**DET1 (Broad-range acid phosphatase DET1) in Saccharomyces cerevisiae**

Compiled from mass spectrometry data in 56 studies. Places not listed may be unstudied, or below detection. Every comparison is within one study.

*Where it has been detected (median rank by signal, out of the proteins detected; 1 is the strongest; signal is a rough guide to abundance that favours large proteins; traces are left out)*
- cultured cells | no. 1700 of 3500 (53 studies, middle half 1500 to 2000)
- meiotic cells | no. 1500 of 2600 (1 study)
- colonies | no. 1700 of 2500 (1 study)

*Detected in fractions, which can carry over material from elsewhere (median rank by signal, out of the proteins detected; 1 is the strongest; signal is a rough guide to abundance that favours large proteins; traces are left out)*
- cultured cells, 78,000 g pellet | no. 730 of 2800 (1 study)

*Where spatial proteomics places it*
- cytosol | yeast cells

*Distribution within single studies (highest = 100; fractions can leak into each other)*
- fractions of cultured cells: 78,000 g pellet 100, cytosol 90, 24,000 g pellet 56, 12,000 g pellet 40, down to 6,000 g pellet 35

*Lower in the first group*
- oleate vs glucose as carbon source — whole cells of Saccharomyces cerevisiae strain BY4741 — 2.4× (n=4)

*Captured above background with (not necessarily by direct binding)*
- Dhh1-TAP pull-down vs total extract — TAP-tag purifications from Saccharomyces cerevisiae cells vs total protein extract of Saccharomyces cerevisiae cells — 13× (n=3)
- Lsm1-TAP pull-down vs total extract — TAP-tag purifications from Saccharomyces cerevisiae cells vs total protein extract of Saccharomyces cerevisiae cells — 49× (n=3)
- Lsm7-TAP pull-down vs total extract — TAP-tag purifications from Saccharomyces cerevisiae cells vs total protein extract of Saccharomyces cerevisiae cells — 71× (n=3)
- Pat1-TAP pull-down vs total extract — TAP-tag purifications from Saccharomyces cerevisiae cells vs total protein extract of Saccharomyces cerevisiae cells — 49× (n=3)